# Caenorhabditis elegans gdi-1 Rab GDP dissociation inhibitor

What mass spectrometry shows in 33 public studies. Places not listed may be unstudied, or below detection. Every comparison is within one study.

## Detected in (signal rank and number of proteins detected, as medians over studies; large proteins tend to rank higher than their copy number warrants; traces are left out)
- dauer larva	no. 140 of 3100 (1 study)
- embryo	no. 140 of 1900 (1 study)
- larva	no. 200 of 3300 (1 study)
- whole organism	no. 260 of 3800 (7 studies, 240 to 690)
- young adult	no. 250 of 3000 (4 studies, 150 to 1200)
- whole animal	no. 330 of 4300 (5 studies, 150 to 420)
- L4 larva	no. 220 of 1700 (1 study)
- whole body (Caenorhabditis elegans with Salmonella enterica)	no. 95 of 320 (1 study)
- gonad	no. 350 of 2500 (1 study)
- whole worm	no. 280 of 1400 (1 study)
- whole body	no. 340 of 1800 (9 studies, middle half 130 to 380)
- adult worm	no. 370 of 2100 (1 study)
- intestine	no. 470 of 2100 (1 study)
- germline	no. 360 of 720 (1 study)

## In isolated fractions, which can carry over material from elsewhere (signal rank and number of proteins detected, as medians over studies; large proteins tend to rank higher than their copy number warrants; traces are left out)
- whole-animal lysate, soluble fraction	no. 100 of 4000 (1 study)
- whole animal, insoluble fraction	no. 280 of 3900 (1 study)
- whole animal, polysomes	no. 570 of 2900 (1 study)

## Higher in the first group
- insoluble fraction of lysate from non-synchronized hsp-17 deletion Caenorhabditis elegans heated at 37 °C; added Sip1 vs no added chaperone: 3.6-fold (n=4)